== Protein content of the membrane fraction of Arabidopsis thaliana leaves sprayed with a surfactant-only control (rows 1–245 of 1472) ==

Four-week-old Arabidopsis thaliana plants grown in a greenhouse were sprayed on the leaves with 1% Tween 20, the surfactant used to emulsify cinnamon essential oil, and the second and third leaves were harvested one hour later. The leaves were homogenized in a urea buffer and ultracentrifuged, and the pellet was kept as a crude membrane fraction. These plants are the untreated reference for a study of how cinnamon essential oil, whose main component is trans-cinnamaldehyde, acts as a contact herbicide.

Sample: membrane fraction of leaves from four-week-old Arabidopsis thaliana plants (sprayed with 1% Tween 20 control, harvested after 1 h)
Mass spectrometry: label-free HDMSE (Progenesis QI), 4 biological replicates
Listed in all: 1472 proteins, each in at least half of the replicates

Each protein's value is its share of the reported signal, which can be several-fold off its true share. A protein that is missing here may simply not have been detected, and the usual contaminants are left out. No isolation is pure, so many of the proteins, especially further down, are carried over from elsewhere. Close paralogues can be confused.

psbB (Photosystem II CP47 reaction center protein): 2.1%, known location: plastid and chloroplast; psbC (Photosystem II CP43 reaction center protein): 2%, known location: plastid and chloroplast; LHCB5 (Chlorophyll a-b binding protein CP26, chloroplastic): 1.6%, known location: plastid and chloroplast; AT1G15820.1: 1.5%; psaB (Photosystem I P700 chlorophyll a apoprotein A2): 1.5%, known location: plastid and chloroplast; PSAF (Photosystem I reaction center subunit III, chloroplastic): 1.5%, known location: plastid and chloroplast; rbcL/AtMg00280 (Ribulose bisphosphate carboxylase large chain): 1.4%, known location: plastid and chloroplast; petA (Cytochrome f): 1.4%, known location: plastid and chloroplast; LHCB3 (Chlorophyll a-b binding protein 3, chloroplastic): 1.2%, known location: plastid and chloroplast; AT2G34420.1: 1.1%; psaA (Photosystem I P700 chlorophyll a apoprotein A1): 1.1%, known location: plastid and chloroplast; RCA (Ribulose bisphosphate carboxylase/oxygenase activase, chloroplastic): 1%, known location: plastid and chloroplast; atpB (ATP synthase subunit beta, chloroplastic): 0.86%, known location: plastid and chloroplast; psbA (Photosystem II protein D1): 0.85%, known location: plastid and chloroplast; ENO2 (Bifunctional enolase 2/transcriptional activator): 0.79%, known location: cytoplasm and cytosol; LOX2 (Lipoxygenase 2, chloroplastic): 0.66%, known location: plastid and chloroplast.
petC (Cytochrome b6-f complex iron-sulfur subunit, chloroplastic): 0.65%, known location: plastid and chloroplast; CAS (Calcium sensing receptor, chloroplastic): 0.64%, known location: plastid and chloroplast; PSBO2 (Oxygen-evolving enhancer protein 1-2, chloroplastic): 0.63%, known location: plastid and chloroplast; LHCA4 (Chlorophyll a-b binding protein 4, chloroplastic): 0.63%, known location: plastid and chloroplast; atpA (ATP synthase subunit alpha, chloroplastic): 0.62%, known location: plastid and chloroplast; atpF (ATP synthase subunit b, chloroplastic): 0.61%, known location: plastid and chloroplast; PSBQ1 (Oxygen-evolving enhancer protein 3-1, chloroplastic): 0.6%, known location: plastid and chloroplast; ASP3 (Aspartate aminotransferase 3, chloroplastic): 0.53%, known location: plastid and chloroplast; PPC2 (Phosphoenolpyruvate carboxylase 2): 0.52%, known location: cytoplasm; AVP1 (Pyrophosphate-energized vacuolar membrane proton pump 1): 0.51%, known location: vacuole and endosome membrane; TIC110 (Protein TIC110, chloroplastic): 0.51%, known location: plastid and chloroplast; PSBQ2 (Oxygen-evolving enhancer protein 3-2, chloroplastic): 0.5%, known location: plastid and chloroplast; RBCS-3B/RBCS-2B (Ribulose bisphosphate carboxylase small subunit 3B, chloroplastic): 0.49%, known location: plastid and chloroplast; VHA-A (V-type proton ATPase catalytic subunit A): 0.49%, known location: vacuole; REC1 (Protein REDUCED CHLOROPLAST COVERAGE 1): 0.48%, known location: nucleus and cytoplasm; AAC1/AAC3 (ADP,ATP carrier protein 1, mitochondrial): 0.48%, known location: mitochondrion.
LHCA3 (Photosystem I chlorophyll a/b-binding protein 3-1, chloroplastic): 0.48%, known location: plastid and chloroplast; SPS1 (Sucrose-phosphate synthase 1): 0.46%; PSBS (Photosystem II 22 kDa protein, chloroplastic): 0.46%, known location: plastid and chloroplast; FLA8/FLA10 (Fasciclin-like arabinogalactan protein 8): 0.44%, known location: cell membrane; RPL15A/RPL15B (Large ribosomal subunit protein eL15z): 0.44%; FBA2 (Fructose-bisphosphate aldolase 2, chloroplastic): 0.42%, known location: plastid and chloroplast; AHA1 (ATPase 1, plasma membrane-type): 0.42%, known location: cell membrane; At4g32260 (ATPase b'-subunit): 0.42%; PGK1 (Phosphoglycerate kinase 1, chloroplastic): 0.42%, known location: plastid and chloroplast; HSP90-7 (Endoplasmin homolog): 0.42%, known location: endoplasmic reticulum; PGMP (Phosphoglucomutase, chloroplastic): 0.41%, known location: plastid and chloroplast; LHCA2 (Photosystem I chlorophyll a/b-binding protein 2, chloroplastic): 0.41%, known location: plastid and chloroplast; TKL-1 (Transketolase-1, chloroplastic): 0.41%, known location: plastid and chloroplast; MPT3 (Mitochondrial phosphate carrier protein 3, mitochondrial): 0.4%, known location: mitochondrion; LHCA1 (Chlorophyll a-b binding protein 6, chloroplastic): 0.4%, known location: plastid and chloroplast; GDPDL1 (Glycerophosphodiester phosphodiesterase GDPDL1): 0.4%, known location: cell membrane.
CCD1 (Carotenoid 9,10(9',10')-cleavage dioxygenase 1): 0.39%, known location: cytoplasm; ENODL2 (Early nodulin-like protein 2): 0.36%, known location: cell membrane; RBCS-1A/LAC14 (Ribulose bisphosphate carboxylase small subunit 1A, chloroplastic): 0.36%, known location: plastid and chloroplast; GAPB (Glyceraldehyde-3-phosphate dehydrogenase GAPB, chloroplastic): 0.36%, known location: plastid and chloroplast; LOS1 (Elongation factor 2): 0.35%, known location: cytoplasm; CURT1A (Protein CURVATURE THYLAKOID 1A, chloroplastic): 0.35%, known location: plastid and chloroplast; At3g61260 (Uncharacterized protein At3g61260): 0.34%, known location: cell membrane; RPS8A/RPS8B (Small ribosomal subunit protein eS8z): 0.34%; PSBP1 (Oxygen-evolving enhancer protein 2-1, chloroplastic): 0.34%, known location: plastid and chloroplast; PIP1-2 (Aquaporin PIP1-2): 0.33%, known location: cell membrane; CSP41B (Chloroplast stem-loop binding protein of 41 kDa b, chloroplastic): 0.32%, known location: plastid and chloroplast; PPI1 (Proton pump-interactor 1): 0.32%, known location: cell membrane and endoplasmic reticulum; PETs (Polyprotein of EF-Ts, chloroplastic): 0.32%, known location: plastid and chloroplast; At1g54780 (UPF0603 protein At1g54780, chloroplastic): 0.32%, known location: plastid and chloroplast; RPL13B/RPL13D (Large ribosomal subunit protein eL13z): 0.32%, known location: cytoplasm; AHA3 (ATPase 3, plasma membrane-type): 0.32%, known location: cell membrane.
psbD (Photosystem II D2 protein): 0.32%, known location: plastid and chloroplast; At5g24490 (30S ribosomal protein): 0.28%; PSBR (Photosystem II 10 kDa polypeptide, chloroplastic): 0.28%, known location: plastid and chloroplast; RPP2A (Large ribosomal subunit protein P2z): 0.28%; AGT1 (Serine--glyoxylate aminotransferase): 0.27%, known location: peroxisome; RPL27AB/RPL27AC (Large ribosomal subunit protein uL15y): 0.27%; PIP2-7 (Aquaporin PIP2-7): 0.27%, known location: cell membrane; DPE2 (4-alpha-glucanotransferase DPE2): 0.27%, known location: cytoplasm and cytosol; PGDH3 (D-3-phosphoglycerate dehydrogenase 3, chloroplastic): 0.27%, known location: plastid and chloroplast; APX1 (L-ascorbate peroxidase 1, cytosolic): 0.26%, known location: cytoplasm; KEA1 (K(+) efflux antiporter 1, chloroplastic): 0.26%, known location: plastid and chloroplast; AT5G44020.1: 0.26%; CRT1 (Calreticulin-1): 0.26%, known location: endoplasmic reticulum; ALDH2B4 (Aldehyde dehydrogenase family 2 member B4, mitochondrial): 0.26%, known location: mitochondrion; RPL5A/RPL5B (Large ribosomal subunit protein uL18z): 0.26%, known location: cytoplasm and nucleus; OSCA3.1 (Hyperosmolality-gated Ca2+ permeable channel 3.1): 0.26%, known location: membrane.
PIP2-1 (Aquaporin PIP2-1): 0.25%, known location: cell membrane; ARP1 (Large ribosomal subunit protein uL3z): 0.25%, known location: cytoplasm; APX3 (L-ascorbate peroxidase 3): 0.24%, known location: peroxisome and glyoxysome membrane; TOC159 (Translocase of chloroplast 159, chloroplastic): 0.24%, known location: plastid and chloroplast; RABG3C (Ras-related protein RABG3c): 0.23%, known location: cell membrane; BCA4 (Beta carbonic anhydrase 4): 0.23%, known location: cell membrane; COR47 (Dehydrin COR47): 0.23%; CHLH (Magnesium-chelatase subunit ChlH, chloroplastic): 0.23%, known location: plastid and chloroplast; HSP90-1 (Heat shock protein 90-1): 0.23%, known location: cytoplasm; ABCG36 (ABC transporter G family member 36): 0.23%, known location: cell membrane and Golgi; TIF3A1 (Eukaryotic translation initiation factor 3 subunit A): 0.22%, known location: cytoplasm; NIA2 (Nitrate reductase [NADH] 2): 0.22%; CAT3 (Catalase-3): 0.22%, known location: peroxisome; rpl2-A (Large ribosomal subunit protein uL2cz/uL2cy): 0.22%, known location: plastid and chloroplast; RPL23AA/RPL23AB (Large ribosomal subunit protein uL23z): 0.22%; GLU1 (Ferredoxin-dependent glutamate synthase 1, chloroplastic/mitochondrial): 0.22%, known location: plastid and chloroplast.
RKF1/CRPK1/BIK1 (Probable LRR receptor-like serine/threonine-protein kinase RFK1): 0.22%, known location: membrane; At5g08670/At5g08680/At5g08690 (ATP synthase subunit beta-1, mitochondrial): 0.21%, known location: mitochondrion; CYP74A (Allene oxide synthase, chloroplastic): 0.21%, known location: plastid and chloroplast; PSAH2/PSAH1 (Photosystem I reaction center subunit VI-2, chloroplastic): 0.21%, known location: plastid and chloroplast; RPL19A (Large ribosomal subunit protein eL19x): 0.21%; VHA-a3 (V-type proton ATPase subunit a3): 0.21%, known location: vacuole; AT1G45201.1: 0.21%; RPS3AA (Small ribosomal subunit protein eS1z): 0.2%, known location: cytoplasm; RPL4A (Large ribosomal subunit protein uL4z): 0.2%; At4g22670 (FAM10 family protein At4g22670): 0.2%; At1g07920 (Elongation factor 1-alpha): 0.2%; TUFA (Elongation factor Tu, chloroplastic): 0.2%, known location: plastid and chloroplast; TIC55 (Protein TIC 55, chloroplastic): 0.2%, known location: plastid and chloroplast; LHCB4.3 (Chlorophyll a-b binding protein CP29.3, chloroplastic): 0.19%, known location: plastid and chloroplast; TGG2 (Myrosinase 2): 0.19%; CIP7 (COP1-interacting protein 7): 0.19%, known location: nucleus.
MS1 (5-methyltetrahydropteroyltriglutamate--homocysteine methyltransferase 1): 0.19%, known location: cytoplasm and cytosol; CNX1 (Calnexin homolog 1): 0.19%, known location: endoplasmic reticulum; NAP1;2 (Nucleosome assembly protein 1;2): 0.19%, known location: nucleus and cytoplasm; GAPA1 (Glyceraldehyde-3-phosphate dehydrogenase GAPA1, chloroplastic): 0.19%, known location: plastid and chloroplast; DIT1 (Dicarboxylate transporter 1, chloroplastic): 0.19%, known location: plastid and chloroplast; CPN20 (20 kDa chaperonin, chloroplastic): 0.19%, known location: plastid and chloroplast; At3g62360 (Uncharacterized protein At3g62360): 0.19%; GLN2 (Glutamine synthetase, chloroplastic/mitochondrial): 0.19%, known location: plastid and chloroplast; petD (Cytochrome b6-f complex subunit 4): 0.18%, known location: plastid and chloroplast; RPL10A/RPL10C/RPL10B (Large ribosomal subunit protein uL16z): 0.18%, known location: cytoplasm and nucleus; psaC (Photosystem I iron-sulfur center): 0.18%, known location: plastid and chloroplast; RPN5B (26S proteasome non-ATPase regulatory subunit 12 homolog B): 0.18%, known location: cytoplasm and nucleus; GLDP1 (Glycine dehydrogenase (decarboxylating) 1, mitochondrial): 0.17%, known location: mitochondrion; RPT2B/RPT2A (26S proteasome regulatory subunit 4 homolog B): 0.17%, known location: cytoplasm and nucleus; PGRL1A (PGR5-like protein 1A, chloroplastic): 0.17%, known location: plastid and chloroplast; ACO1 (Aconitate hydratase 1): 0.17%, known location: cytoplasm and mitochondrion.
APUM5 (Pumilio homolog 5): 0.17%, known location: cytoplasm; At1g36280 (Adenylosuccinate lyase): 0.17%; PSAL (Photosystem I reaction center subunit XI, chloroplastic): 0.17%, known location: plastid and chloroplast; CURT1C (Protein CURVATURE THYLAKOID 1C, chloroplastic): 0.17%, known location: plastid and chloroplast; DTC (Mitochondrial dicarboxylate/tricarboxylate transporter DTC): 0.17%, known location: mitochondrion; CPN60A1 (Chaperonin 60 subunit alpha 1, chloroplastic): 0.16%, known location: plastid and chloroplast; At1g14810 (Semialdehyde dehydrogenase family protein): 0.16%; LFNR1 (Ferredoxin--NADP reductase, leaf isozyme 1, chloroplastic): 0.16%, known location: plastid and chloroplast; TPT (Triose phosphate/phosphate translocator TPT, chloroplastic): 0.16%, known location: plastid and chloroplast; TGG1 (Myrosinase 1): 0.16%, known location: vacuole; RPL24A/RPL24B (Large ribosomal subunit protein eL24z): 0.16%; At1g71500 (Uncharacterized protein At1g71500): 0.16%; FTSH2 (ATP-dependent zinc metalloprotease FTSH 2, chloroplastic): 0.16%, known location: plastid and chloroplast; ABCG31 (ABC transporter G family member 31): 0.16%, known location: cell membrane; PSAE1 (Photosystem I reaction center subunit IV A, chloroplastic): 0.16%, known location: plastid and chloroplast; SKU5 (Monocopper oxidase-like protein SKU5): 0.16%, known location: secreted and cell wall.
At4g27290/At1g11330/At1g61550 (G-type lectin S-receptor-like serine/threonine-protein kinase At4g27290): 0.16%; RPP2B (Large ribosomal subunit protein P2y): 0.16%; PSAN (Photosystem I reaction center subunit N, chloroplastic): 0.16%, known location: plastid and chloroplast; CTIMC (Triosephosphate isomerase, cytosolic): 0.16%, known location: cytoplasm and mitochondrion; At5g02940 (Putative ion channel POLLUX-like 1): 0.16%, known location: membrane; CYP83A1 (Cytochrome P450 83A1): 0.16%, known location: endoplasmic reticulum; petB (Cytochrome b6): 0.15%, known location: plastid and chloroplast; PDH-E1 ALPHA (Pyruvate dehydrogenase E1 component subunit alpha-3, chloroplastic): 0.15%, known location: plastid and chloroplast; DBP (Remorin): 0.15%; BCA1 (Beta carbonic anhydrase 1, chloroplastic): 0.15%, known location: plastid and chloroplast; PIP2-2 (Aquaporin PIP2-2): 0.15%, known location: cell membrane; HIR4 (Hypersensitive-induced response protein 4): 0.15%, known location: cell membrane; NHX2/NHX1 (Sodium/hydrogen exchanger 2): 0.15%, known location: vacuole; VHA-D (V-type proton ATPase subunit D): 0.15%, known location: vacuole; RPL3A (Large ribosomal subunit protein uL3c): 0.15%, known location: plastid and chloroplast; NHL3 (NDR1/HIN1-like protein 3): 0.15%, known location: cell membrane.
RPSaA (Small ribosomal subunit protein uS2z): 0.15%, known location: cytoplasm; ATPD (ATP synthase subunit delta, chloroplastic): 0.15%, known location: plastid and chloroplast; CORI3 (Cystine lyase CORI3): 0.15%; RPP1A (Large ribosomal subunit protein P1w): 0.14%; GSA2 (Glutamate-1-semialdehyde 2,1-aminomutase 2, chloroplastic): 0.14%, known location: plastid and chloroplast; AHA10 (ATPase 10, plasma membrane-type): 0.14%, known location: membrane; ADK1/ADK2 (Adenosine kinase 1): 0.14%; psbE (Cytochrome b559 subunit alpha): 0.14%, known location: plastid and chloroplast; ERD10 (Dehydrin ERD10): 0.14%; PSAD2/psaD1 (Photosystem I reaction center subunit II-2, chloroplastic): 0.14%, known location: plastid and chloroplast; SHM4 (Serine hydroxymethyltransferase 4): 0.14%, known location: cytoplasm; SHM1 (Serine hydroxymethyltransferase 1, mitochondrial): 0.14%, known location: mitochondrion and cytoplasm; CIP1 (COP1-interactive protein 1): 0.14%, known location: cell membrane and cytoplasm; TIC62 (Protein TIC 62, chloroplastic): 0.14%, known location: plastid and chloroplast; At2g32240 (At2g32240/F22D22.1): 0.14%; MDH3 (Malate dehydrogenase 3, cytoplasmic): 0.13%, known location: cytoplasm.
ATPC1 (ATP synthase gamma chain 1, chloroplastic): 0.13%, known location: plastid and chloroplast; RPS18A (Small ribosomal subunit protein uS13z/uS13y/uS13x): 0.13%, known location: cytoplasm; ndhF (NAD(P)H-quinone oxidoreductase subunit 5, chloroplastic): 0.13%, known location: plastid and chloroplast; EMB86 (Alanine--tRNA ligase, chloroplastic/mitochondrial): 0.13%, known location: plastid and chloroplast; At1g18070 (T10F20.8 protein): 0.13%; At1g09620 (Leucine--tRNA ligase, cytoplasmic): 0.13%, known location: cytoplasm and cytosol; CAND1 (Cullin-associated NEDD8-dissociated protein 1): 0.13%; RBCS-1B (Ribulose bisphosphate carboxylase small subunit 1B, chloroplastic): 0.13%, known location: plastid and chloroplast; THF1 (Protein THYLAKOID FORMATION 1, chloroplastic): 0.13%, known location: plastid and chloroplast; TIM (Triosephosphate isomerase, chloroplastic): 0.13%, known location: plastid and chloroplast; At1g07660 (Histone H4): 0.13%, known location: nucleus and chromosome; RPN2 (Dolichyl-diphosphooligosaccharide--protein glycosyltransferase subunit 2): 0.12%, known location: endoplasmic reticulum; rpl16 (Large ribosomal subunit protein uL16c): 0.12%, known location: plastid and chloroplast; GLO1/GLO5 (Glycolate oxidase 1): 0.12%, known location: peroxisome; VTE3 (2-methyl-6-phytyl-1,4-hydroquinone methyltransferase, chloroplastic): 0.12%, known location: plastid and chloroplast; RABD2C/RABD2B/RABC2A/… (Ras-related protein RABD2c): 0.12%, known location: cell membrane and Golgi.
At2g21960 (Expressed protein): 0.12%; TMN2/TMN3/TMN4 (Transmembrane 9 superfamily member 2): 0.12%, known location: endosome membrane and Golgi; PBA1 (Proteasome subunit beta type-6): 0.12%, known location: cytoplasm and nucleus; FLA13 (Fasciclin-like arabinogalactan protein 13): 0.12%, known location: cell membrane; RPL4 (Large ribosomal subunit protein uL4c): 0.12%, known location: plastid and chloroplast; TIF3C1 (Eukaryotic translation initiation factor 3 subunit C): 0.12%, known location: cytoplasm; CYTB5-E (Cytochrome b5 isoform E): 0.11%, known location: cell membrane and endoplasmic reticulum; GSTF9 (Glutathione S-transferase F9): 0.11%, known location: cytoplasm and cytosol; DIT2-1 (Dicarboxylate transporter 2.1, chloroplastic): 0.11%, known location: plastid and chloroplast; STR4 (Rhodanese-like domain-containing protein 4, chloroplastic): 0.11%, known location: plastid and chloroplast; ASP2 (Aspartate aminotransferase, cytoplasmic isozyme 1): 0.11%, known location: cytoplasm; At1g76810 (Translation initiation factor IF-2 like protein): 0.11%; rps2 (Small ribosomal subunit protein uS2c): 0.11%, known location: plastid and chloroplast; LAZ5 (Disease resistance protein LAZ5): 0.11%; GDCST (Aminomethyltransferase, mitochondrial): 0.11%, known location: mitochondrion; RPP3B (Large ribosomal subunit protein P3y): 0.11%.
RPL4D (Large ribosomal subunit protein uL4y): 0.11%; LHCB4.2 (Chlorophyll a-b binding protein CP29.2, chloroplastic): 0.11%, known location: plastid and chloroplast; RPS6B (Small ribosomal subunit protein eS6y): 0.11%; CPEFG (Elongation factor G, chloroplastic): 0.11%, known location: plastid and chloroplast; CICDH (Cytosolic isocitrate dehydrogenase [NADP]): 0.11%, known location: cytoplasm and cytosol; At3g12390 (Nascent polypeptide-associated complex subunit alpha-like protein 1): 0.11%; PLGG1 (Plastidal glycolate/glycerate translocator 1, chloroplastic): 0.11%, known location: plastid and chloroplast; CRT2 (Calreticulin-2): 0.11%, known location: endoplasmic reticulum; rps4 (Small ribosomal subunit protein uS4c): 0.1%, known location: plastid and chloroplast; DHS2 (Phospho-2-dehydro-3-deoxyheptonate aldolase 2, chloroplastic): 0.1%, known location: plastid and chloroplast; CPK19 (Calcium-dependent protein kinase 19): 0.1%, known location: membrane; GAPA2 (Glyceraldehyde-3-phosphate dehydrogenase GAPA2, chloroplastic): 0.1%, known location: plastid and chloroplast; CP31A (31 kDa ribonucleoprotein, chloroplastic): 0.1%, known location: plastid and chloroplast; CDC48A/CDC48E/CDC48D (Cell division control protein 48 homolog A): 0.1%, known location: nucleus and cytoplasm; RPS20 (Small ribosomal subunit protein bS20c): 0.1%, known location: plastid and chloroplast; VHA-H (V-type proton ATPase subunit H): 0.1%, known location: vacuole.
At4g22690 (Putative cytochrome P450 protein): 0.1%; CHLP (Geranylgeranyl diphosphate reductase, chloroplastic): 0.1%, known location: plastid and chloroplast; ESM1 (GDSL esterase/lipase ESM1): 0.1%, known location: secreted; RPS9 (Small ribosomal subunit protein uS9c): 0.1%, known location: plastid and chloroplast; DIM (Delta(24)-sterol reductase): 0.099%, known location: microsome membrane; GDPDL3 (Glycerophosphodiester phosphodiesterase GDPDL3): 0.098%, known location: cell membrane; TIC214 (Protein TIC 214): 0.098%, known location: plastid and chloroplast; OASA1 (Cysteine synthase 1): 0.097%, known location: cytoplasm; At3g55800 (Sedoheptulose-1,7-bisphosphatase, chloroplastic): 0.096%, known location: plastid and chloroplast; CFBP1 (Fructose-1,6-bisphosphatase 1, chloroplastic): 0.096%, known location: plastid and chloroplast; GPAT4/GPAT8 (Glycerol-3-phosphate 2-O-acyltransferase 4): 0.096%, known location: membrane; PATL1 (Patellin-1): 0.096%, known location: membrane and cytoplasm; AHA11 (ATPase 11, plasma membrane-type): 0.095%, known location: membrane; ISPG (4-hydroxy-3-methylbut-2-en-1-yl diphosphate synthase (ferredoxin), chloroplastic): 0.094%, known location: plastid and chloroplast; PATL2 (Patellin-2): 0.094%, known location: membrane and cytoplasm; BGLU3 (Beta-glucosidase 3): 0.094%.
RPP1C (Large ribosomal subunit protein P1y): 0.094%; PYRE-F (Uridine 5'-monophosphate synthase): 0.093%; At1g32060 (Phosphoribulokinase, chloroplastic): 0.093%, known location: plastid and chloroplast; PDIL2-1 (Protein disulfide-isomerase like 2-1): 0.093%, known location: endoplasmic reticulum; STT3B (Dolichyl-diphosphooligosaccharide--protein glycosyltransferase subunit STT3B): 0.093%, known location: endoplasmic reticulum.

Thylakoid membrane complexes lead the list: the photosystem II core antennae CP47 and CP43, the light-harvesting proteins LHCB3 and LHCB5, the photosystem I reaction centre subunits, cytochrome f and the Rieske protein of the cytochrome b6f complex. Vacuolar and plasma membrane pumps (AVP1, the V-ATPase A subunit, AHA1) and mitochondrial carriers also appear. The pellet is crude, so stromal and cytosolic proteins such as Rubisco, its activase and enolase are also present.